# Sash1 (SAM and SH3 domain containing 1), Rattus norvegicus

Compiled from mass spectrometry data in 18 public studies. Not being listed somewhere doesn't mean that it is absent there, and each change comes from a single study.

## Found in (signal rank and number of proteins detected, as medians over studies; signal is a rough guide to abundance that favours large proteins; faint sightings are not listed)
* bone marrow mesenchymal stromal cells — rank 2300 of 7300 (1 study)
* cerebellar white matter — rank 2800 of 4900 (1 study)
* medial amygdala — rank 2700 of 4500 (1 study)
* hippocampus — rank 3000 of 5600 (5 studies, 2500 to 3900)
* cerebellum molecular layer — rank 3100 of 5100 (1 study)
* trigeminal ganglion — rank 3000 of 4800 (1 study)
* spinal cord — rank 3700 of 6700 (2 studies, 3600 to 3900)
* neurointermediate lobe of pituitary — rank 4100 of 7400 (2 studies, 4000 to 4300)
* NR8383 cells — rank 3800 of 6000 (1 study)
* frontal cortex — rank 4100 of 6700 (1 study)
* kidney — rank 4700 of 7600 (2 studies, 4500 to 4800)
* heart primordium — rank 4800 of 7200 (1 study)

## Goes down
* cryoapplication spinal cord injury site vs intact (15 h) — spinal cord of adult Sprague-Dawley rats — 1.6-fold (n=2)